## Vtn – Vitronectin, Mus musculus [P29788]

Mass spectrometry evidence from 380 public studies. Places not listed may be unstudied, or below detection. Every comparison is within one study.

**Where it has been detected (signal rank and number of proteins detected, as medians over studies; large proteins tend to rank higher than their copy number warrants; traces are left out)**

- ascites — rank 56 of 1500 (2 studies, 45 to 66)
- cerebrospinal fluid — rank 55 of 900 (8 studies, middle half 34 to 70)
- efferent mesenteric lymph — rank 38 of 350 (1 study)
- afferent mesenteric lymph — rank 40 of 330 (1 study)
- blood serum — rank 42 of 350 (7 studies, 32 to 72)
- cecal submucosal edema — rank 110 of 2100 (1 study)
- synovial fluid — rank 110 of 2000 (1 study)
- blood plasma — rank 56 of 450 (20 studies, middle half 51 to 59)
- blood plasma (Mus musculus with Candida albicans) — rank 67 of 450 (1 study)
- thoracic aorta — rank 390 of 7900 (1 study)
- cerebral microvessels — rank 220 of 2300 (1 study)
- tendon — rank 280 of 3600 (1 study)
- subcutaneous white adipose tissue — rank 370 of 6100 (3 studies, 340 to 930)
- bronchoalveolar lavage fluid — rank 170 of 1100 (3 studies, 59 to 370)
- gonadal adipose tissue — rank 460 of 6400 (1 study)
- superior mesenteric artery — rank 300 of 2400 (1 study)
- pancreatic ductal adenocarcinoma xenograft (Homo sapiens with Mus musculus) — rank 340 of 2800 (1 study)
- primary hepatocytes — rank 530 of 4900 (2 studies, 220 to 850)
- hepatocytes — rank 620 of 6600 (3 studies, 510 to 820)
- adipose tissue — rank 630 of 6500 (1 study)
- calvaria — rank 540 of 4600 (1 study)
- kidney glomerulus — rank 760 of 8800 (1 study)
- aortic root — rank 420 of 2400 (1 study)
- bone marrow — rank 670 of 6200 (3 studies, 600 to 920)
- middle cerebral artery — rank 320 of 1100 (1 study)
- aorta — rank 520 of 2800 (6 studies, 180 to 1000)
- heart infarct border zone — rank 560 of 2900 (1 study)
- gonadal white adipose tissue — rank 350 of 1000 (1 study)
- feces (microbial community with Mus musculus) — rank 340 of 750 (1 study)
- saliva — rank 640 of 2700 (1 study)
- visceral adipose tissue — rank 990 of 6300 (2 studies, 250 to 1700)
- small mesenteric artery — rank 410 of 1100 (1 study)
- neuroblastoma tumor — rank 1100 of 8200 (2 studies, 870 to 1400)
- amniotic fluid — rank 290 of 530 (1 study)
- lung tumor — rank 920 of 5000 (2 studies, 510 to 1300)
- glomerulus — rank 1200 of 6100 (5 studies, 620 to 3100)
- urine — rank 370 of 620 (4 studies, 310 to 490)
- left atrium — rank 1100 of 5300 (2 studies, 1000 to 1200)
- abscess interface (Mus musculus with Staphylococcus aureus) — rank 710 of 2200 (1 study)
- subcutaneous adipose tissue — rank 1200 of 6200 (2 studies, 640 to 1800)
- lung — rank 1100 of 5000 (21 studies, middle half 640 to 1600)
- right atrium — rank 1200 of 5500 (2 studies, 1000 to 1300)
- ovary — rank 1300 of 6900 (2 studies, 860 to 1800)
- glomeruli — rank 1600 of 9700 (1 study)
- cochlea — rank 610 of 1300 (1 study)
- diaphragm — rank 1400 of 6100 (1 study)
- heart left ventricle — rank 1000 of 3200 (6 studies, 670 to 1900)
- left ventricle — rank 1300 of 4700 (6 studies, 900 to 1800)
- oocytes — rank 1000 of 2800 (2 studies, 750 to 1300)
- epididymal white adipose tissue — rank 1400 of 5500 (4 studies, 580 to 2900)
- large intestine — rank 1700 of 7300 (1 study)
- sciatic nerve — rank 1500 of 5500 (6 studies, 670 to 1800)
- muscle-tendon junction — rank 1200 of 3400 (1 study)
- brown adipose tissue — rank 1400 of 4500 (10 studies, middle half 1100 to 1800)
- liver — rank 1500 of 4800 (89 studies, middle half 1100 to 1800)
- forepaw — rank 900 of 1800 (1 study)
- kidney abscess (Mus musculus with Staphylococcus aureus) — rank 970 of 2100 (1 study)
- aortic arch — rank 940 of 1900 (2 studies, 880 to 1000)
- spleen — rank 1900 of 7400 (8 studies, middle half 1500 to 2500)
- brain endothelial cells — rank 1800 of 6400 (2 studies, 1600 to 1900)
- full-grown oocytes — rank 1500 of 4200 (1 study)
- skin — rank 1100 of 2600 (4 studies, 820 to 5700)
- heart — rank 1400 of 3600 (31 studies, middle half 950 to 1500)
- blood myeloid cells — rank 1800 of 6000 (1 study)
- right ventricle — rank 1600 of 4800 (4 studies, 1100 to 2000)
- kidney — rank 1800 of 5500 (22 studies, middle half 1100 to 2400)
- paw skin — rank 2000 of 6900 (2 studies, 1800 to 2200)
- ileum — rank 970 of 1600 (1 study)
- pancreatic islets — rank 2100 of 7200 (2 studies, 440 to 3800)
- small intestine — rank 2000 of 6000 (2 studies, 1300 to 2600)
- splenic red pulp macrophages — rank 2100 of 6400 (1 study)
- soleus muscle — rank 1800 of 4500 (6 studies, 570 to 2500)
- prefrontal cortex — rank 2100 of 5500 (2 studies, 1800 to 2300)
- skeletal muscle — rank 1800 of 3700 (11 studies, middle half 900 to 2100)
- mammary xenograft tumor (Homo sapiens with Mus musculus) — rank 2700 of 8100 (1 study)
- sperm — rank 1900 of 3800 (2 studies, 1800 to 2000)
- colon — rank 2700 of 7500 (5 studies, 520 to 4400)
- gastrocnemius muscle — rank 1900 of 3800 (4 studies, 1600 to 3200)
- pancreas — rank 2700 of 7400 (2 studies, 2400 to 3000)
- circle of Willis — rank 2000 of 4000 (1 study)
- femur — rank 1900 of 3700 (2 studies, 21 to 3800)
- pelvis — rank 2500 of 6100 (1 study)
- peripheral nerve — rank 1700 of 2900 (1 study)
- spinal cord — rank 2300 of 5300 (2 studies, 1300 to 3400)
- testis — rank 2700 of 6600 (6 studies, 1700 to 3300)
- liver endothelial cells — rank 2100 of 4100 (1 study)
- mesangial cells — rank 2000 of 3500 (1 study)
- rectus femoris muscle — rank 1800 of 2700 (1 study)
- pancreatic epithelial cells — rank 2500 of 5400 (1 study)
- sublingual gland — rank 2200 of 3900 (1 study)
- jejunum — rank 3100 of 7600 (2 studies, 1400 to 4900)
- submandibular gland — rank 2300 of 3900 (1 study)
- stomach — rank 3200 of 7700 (3 studies, 1200 to 4800)
- microglia — rank 3200 of 7800 (2 studies, 2600 to 3900)
- forearm bone — rank 3000 of 6400 (1 study)
- intestine — rank 3400 of 7600 (3 studies, 3000 to 4000)
- dorsal root ganglion — rank 3600 of 7900 (3 studies, 2800 to 3600)
- hypothalamus — rank 3200 of 6300 (3 studies, 2800 to 3400)
- muscle — rank 2400 of 3500 (1 study)
- retina — rank 3300 of 6100 (5 studies, 1300 to 3600)
- olfactory bulb — rank 2500 of 3600 (1 study)
- cecum — rank 2700 of 4200 (1 study)
- liver-recruited macrophages — rank 2900 of 4600 (1 study)
- gonadal white adipocytes — rank 3700 of 7600 (1 study)
- brain — rank 3400 of 6000 (15 studies, middle half 2400 to 4200)
- small intestine epithelium — rank 3100 of 4900 (1 study)
- CD4+ T cells — rank 3900 of 7500 (2 studies, 3600 to 4100)
- forebrain — rank 3900 of 7600 (1 study)
- hippocampus — rank 3800 of 6800 (8 studies, middle half 3100 to 4600)
- colon epithelial cells — rank 4000 of 7300 (2 studies, 3400 to 4700)
- thymus — rank 4200 of 7900 (2 studies, 3000 to 5400)
- thalamus — rank 4900 of 8800 (1 study)
- kidney tubules — rank 4100 of 6100 (2 studies, 3700 to 4500)
- cortex — rank 4300 of 6700 (1 study)
- CD8+ T cells — rank 4800 of 7700 (1 study)
- spinal cord macrophages — rank 5800 of 8400 (1 study)

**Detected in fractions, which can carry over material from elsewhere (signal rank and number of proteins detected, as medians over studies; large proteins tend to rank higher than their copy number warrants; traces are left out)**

- blood plasma, extracellular vesicles — rank 37 of 1500 (3 studies, 9 to 73)
- spleen, amyloid fibrils — rank 10 of 77 (1 study)
- blood plasma, depleted of abundant proteins — rank 16 of 180 (1 study)
- blood serum, depleted of abundant proteins — rank 33 of 740 (5 studies, 3 to 57)
- heart, amyloid fibrils — rank 39 of 310 (1 study)
- hippocampus, senile plaques — rank 37 of 250 (1 study)
- blood serum, HDL — rank 74 of 610 (1 study)
- blood serum, glycoprotein enrichment — rank 85 of 600 (1 study)
- brain, amyloid plaques — rank 89 of 610 (1 study)
- liver, extracellular matrix — rank 190 of 2800 (1 study)
- cerebrospinal fluid, depleted of abundant proteins — rank 54 of 220 (1 study)
- Engelbreth-Holm-Swarm sarcoma, extracellular matrix — rank 150 of 1600 (1 study)
- blood plasma, VLDL — rank 59 of 240 (1 study)
- blood serum, extracellular vesicles (Mus musculus with Leishmania infantum) — rank 68 of 280 (1 study)
- blood plasma, extracellular vesicles (Mus musculus with Homo sapiens with Plasmodium vivax) — rank 67 of 250 (1 study)
- blood serum, LDL — rank 120 of 400 (1 study)
- pancreas, extracellular matrix-enriched fraction — rank 210 of 1200 (1 study)
- placenta, extracellular vesicles — rank 240 of 1200 (1 study)
- blood serum, VLDL — rank 240 of 960 (1 study)
- lung, nuclear extract — rank 1000 of 7400 (1 study)
- adipocytes, extracellular vesicles — rank 500 of 1800 (1 study)
- heart, mitochondria — rank 660 of 3000 (1 study)
- heart left ventricle, soluble fraction — rank 760 of 3800 (1 study)
- kidney, nuclear extract — rank 1300 of 7200 (1 study)
- bone marrow, membranes — rank 1600 of 8500 (1 study)
- pancreas, soluble fraction — rank 1200 of 4000 (1 study)
- heart, membranes — rank 1300 of 4900 (1 study)
- liver, cytoplasm — rank 1600 of 6600 (1 study)
- liver, nuclear extract — rank 1700 of 6500 (1 study)
- brain microvessels, microvascular fragments — rank 2200 of 9100 (1 study)

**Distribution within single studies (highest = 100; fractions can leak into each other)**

- mesangial cells 100, podocytes 50, glomerular endothelial cells 25
- liver 100, kidney 83, brain 32
- lung 100, subcutaneous white adipose tissue 90, heart 82, liver 69, down to brain 8
- sciatic nerve 100, paw skin 92, dorsal root ganglion 49, dorsal spinal cord 14

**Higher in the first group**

- high-fat diet vs regular chow diet, 3 months — aorta of Ldlr-deficient mice — 1.7× (n=4)
- high-fat diet vs regular chow diet, 6 months — aorta of Ldlr-deficient mice — 1.7× (n=4)
- LmnaG609G/G609G progeria (Mmp13+/+) vs wild type — aortic arch of 10-week-old mice (formalin-fixed, paraffin-embedded) — 1.8× (n=5)
- Candida albicans infection vs naive, in TCRα-deficient mice — blood plasma of TCRα-deficient mice — 1.7× (n=6)
- yeast infection (72 h) vs naive, in TCRα-knockout mice — blood plasma of 8-week-old TCRα-knockout mice — 1.7× (n=6)
- amyloid plaques of APPPS1-21 mice vs regions of non-transgenic littermates — laser-microdissected brain tissue regions of mice — 55× (n=6)
- CD3/CD28 activation for 48 h vs non-stimulated, empty vector — primary CD4+ T cells from mice transduced with an empty vector — 1.7× (n=4)
- DSS colitis day 10 vs healthy — decellularized extracellular matrix of colon from mice — 1.8× (n=5)
- wild-type C. rodentium-attached cells (6 dpi) vs uninfected — EpCAM+ colonic epithelial cells sorted from distal colon of C57BL/6 mice — 2.3× (n=3)
- CRM12 C. rodentium-attached cells (6 dpi) vs uninfected — EpCAM+ colonic epithelial cells sorted from distal colon of C57BL/6 mice — 1.5× (n=3)
- C. rodentium-attached vs non-attached cells, wild-type infection at 6 dpi — EpCAM+ colonic epithelial cells sorted from distal colon of C57BL/6 mice — 3.2× (n=3)
- C. rodentium-attached vs non-attached cells, CRM12 infection at 6 dpi — EpCAM+ colonic epithelial cells sorted from distal colon of C57BL/6 mice — 2.5× (n=3)
- treated vs untreated — distal colon of mice — 5.5× (n=8)
- microgravity vs artificial 1 g, both during spaceflight — femoral diaphysis of C57BL/6J mice flown on the International Space Station — 4.4× (n=5)
- heterozygous Chchd10 mutant knock-in vs wild type — heart tissue of mice — 1.7× (n=4)
- aged (24 months) vs young (2 months) — decellularized extracellular matrix of heart tissue from mice — 1.5× (n=3)
- AAV wild-type Rbm20 vs PBS, in wild-type mice — hearts of mice — 1.4× (n=4)
- 5xFAD vs wild type — hippocampus of mice — 4.4× (n=6)
- wild-type Citrobacter rodentium infection vs uninfected — intestinal epithelial cells isolated from the colon of mice — 1.5× (n=2)
- unilateral ureteral obstruction vs sham operation — kidney of adult mice — 13× (n=5)
- sepsis-associated acute kidney injury vs sepsis without kidney injury, both 24 h after LPS — kidney of adult male C57BL/6 mice — 2.7× (n=6)
- ischemia-reperfusion injury vs sham, both on control diet — kidney of male mice — 5.5× (n=3)
- ischemia-reperfusion injury vs sham, both on methionine-deprived diet — kidney of male mice — 2.5× (n=3)
- old (20 months) vs young (3 months) — left ventricle of male C57BL/6J mice — 1.6× (n=5)
- DEN-induced tumor vs saline-treated liver — mitochondria isolated from liver of adult C3H/HeJ mice — 2.2× (n=8)
- DEN-induced tumor vs nontumor tissue of DEN-treated mice — mitochondria isolated from liver of adult C3H/HeJ mice — 2× (n=9)
- Apc/Smad4 intestinal cancer cachexia vs wild-type littermates, males — liver of C57BL/6N-background mice — 1.9× (n=2)
- SEKI melanoma xenograft cachexia vs tumour-free controls, females — liver of BALB/c nude mice — 1.8× (n=2)
- SEKI melanoma xenograft cachexia vs tumour-free controls, males — liver of BALB/c nude mice — 1.5× (n=2)
- CCl4 vs olive oil control — liver of male C57BL/6 mice — 3.8× (n=3)
- HPRT1 DsiRNA lipid nanoparticles vs no lipid nanoparticles, wild type — liver of mice — 1.8× (n=3)
- hepatocyte Tsc1 knockout with RagA GTP vs wild type — livers of adult female mice after 24 h fasting — 1.5× (n=4)
- p62 T352A knock-in vs p62 wild type, both with hepatocyte Atg7 knockout — cytoplasmic fraction of livers from 3-month-old C57BL/6 mice — 2×
- C26 tumour-bearing cachexia vs PBS control, both vehicle-treated — liver of adult male CD2F1 mice — 2.1× (n=4)
- old (24 months) vs young (3 months) — whole lung of C57BL/6 mice — 2.4× (n=4)
- LPS vs saline control — lung of adult male C57BL/6 mice — 1.6× (n=3)
- LPS plus insulin vs saline control — lung of adult male C57BL/6 mice — 1.8× (n=3)
- bleomycin-induced fibrosis at day 28 vs healthy day 0 — lung tissue of mice — 2.1× (n=4)
- bleomycin vs saline, in Vcan heterozygous mice — lung tissue of mice — 2.9× (n=3)
- bleomycin (21 days) vs PBS, in wild type — lung of adult C57BL/6J mice — 1.9× (n=3)
- APP NL-G-F knock-in vs wild type, 12 months old — CD11b-positive microglia isolated from cerebrum of mice — 2× (n=3)
- cerulein-induced acute pancreatitis vs sham — pancreas of mice — 3.3× (n=6)
- beta-cell Vps41 knockout vs floxed control — pancreatic islets of female mice — 1.9× (n=3)
- 24 h 2D culture of primary hepatocytes vs whole liver — primary hepatocytes isolated from liver of adult male C57BL/6NTac mice and 2D-cultured vs liver of adult male C57BL/6NTac mice — 3.5× (n=8)
- treated vs untreated — proximal colon of mice — 4× (n=8)
- Pkp2 conditional knockout vs control — right ventricle of mice — 2.3× (n=5)
- old (20 months) vs young (3 months) — right ventricle of male C57BL/6J mice — 1.7× (n=5)
- high-fat diet, L-NAME and chronic hypoxia vs standard chow diet — right ventricle of adult mice — 1.7× (n=4)
- homozygous R349P desmin knock-in vs wild type, type I fibers — laser-microdissected type I fibers of soleus and tibialis anterior muscle from mice — quantified only in HOM type I (n=3)
- skin incision vs sham — skin of mice — 11× (n=3)
- 4 weeks vs 1 week of age — spleen of C57BL/6J mice — 2.2× (n=10)
- NHWD870 (4 mg/kg, 3 weeks) vs untreated — testis of six-week-old male C57 mice — 1.4× (n=3)
- proximal tubule megalin deletion vs Cre-negative control, before cardiac arrest and CPR — 24 h urine collections from adult LRP2(fl/fl);apoE-Cre mice — 2.7× (n=2)

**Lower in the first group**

- high-fat diet vs chow diet, both without exercise — blood plasma of male C57BL/6J mice — 1.8× (n=11)
- 5 days after Trypanosoma brucei brucei infection vs before infection, in haptoglobin-knockout mice — blood plasma of haptoglobin-knockout mice — 1.7× (n=4)
- 12 days after Trypanosoma brucei brucei infection vs before infection, in haptoglobin-knockout mice — blood plasma of haptoglobin-knockout mice — 1.6× (n=3)
- malaria-associated ARDS at 7 days post-infection vs uninfected control — serum of adult male DBA/2 mice — 1.6× (n=4)
- malaria-associated ARDS at 9 days post-infection vs uninfected control — DTT/ACN-treated serum of adult male DBA/2 mice — 2× (n=4)
- malaria-associated ARDS at 9 days post-infection vs uninfected control — TCA/acetone-precipitated serum of adult male DBA/2 mice — 1.5× (n=4)
- 4 weeks vs 1 week of age — brain of C57BL/6J mice — 1.7× (n=9)
- methionine-deprived diet vs control diet, both after ischemia-reperfusion injury — kidney of male mice — 1.9× (n=3)
- NPLC0393 vs no NPLC0393, both with CCl4 — liver of male C57BL/6 mice — 3.2× (n=3)
- hepatocyte Tsc1 knockout vs wild type — livers of adult female mice after 24 h fasting — 1.3× (n=4)
- Western diet with sugar water vs low-fat control diet — liver of adult male B6129SF1/J mice — 2.4× (n=10)
- liver-specific Lonp1 knockout vs wild type — liver of mice — 1.8× (n=3)
- Adh5 knockout vs wild type, both bleomycin-treated — lung of adult C57BL/6J mice — 1.7× (n=3)
- Ndufs4 knockout vs non-targeting control — allograft tumors of mouse melanoma cells grown in C57BL/6 mice — 2.1× (n=4)

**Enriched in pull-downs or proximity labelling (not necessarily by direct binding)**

- GR ChIP vs IgG ChIP, low-fat diet — anti-GR chromatin pull-downs from liver of mice on a low-fat diet vs anti-IgG chromatin pull-downs from liver of mice on a low-fat diet — quantified only in LF GR (n=3)
- GR ChIP vs IgG ChIP, high-fat diet — anti-GR chromatin pull-downs from liver of mice on a high-fat diet vs anti-IgG chromatin pull-downs from liver of mice on a high-fat diet — quantified only in HF GR (n=3)
- LysoTag (L+) lysosome IP vs control (L-) IP — lysosome immunoprecipitates from liver of adult mice — 36× (n=3)

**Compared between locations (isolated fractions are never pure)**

- amyloid plaques vs adjacent tissue, in APPPS1-21 mice — laser-microdissected brain tissue regions of mice — 9.2× higher (n=6)
- brain capillary fraction vs whole brain lysate — Mus musculus — 2.8× higher (n=4)
- isolated brain endothelial cells vs full brain tissue — Mus musculus — 12× higher (n=4)
- dorsal spinal cord vs dorsal root ganglia — Mus musculus — 3.4× lower (n=6)
- kidney vs brain — Mus musculus — 2.5× higher (n=2)
- kidney vs liver, ZT10 — Mus musculus nuclear extract — 1.9× lower (n=3)
- liver vs brain — Mus musculus — 3.1× higher (n=2)
- liver vs brain — Mus musculus — 1.5× higher (n=2)
- lung vs liver — Mus musculus membranes — 1.8× higher (n=3)
- mesangial cells vs endothelial cells — Mus musculus — 3.8× higher (n=5)
- right atrium vs right ventricle — heart tissue of mice — 1.8× higher (n=3)
- tendon vs central muscle — soleus muscle of mice, dissected into parts — 16× higher (n=4)
- tendon vs muscle-tendon junction — soleus muscle of mice, dissected into parts — 5.9× higher (n=4)

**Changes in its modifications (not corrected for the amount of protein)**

- T114 O-GalNAc glycosylation (P29788): Galnt3 knockout vs wild type — submandibular gland of six-month-old male mice — 1.4× lower (n=2)
- T97 O-GalNAc glycosylation (P29788): Galnt3 knockout vs wild type — submandibular gland of six-month-old male mice — 1.3× lower (n=2)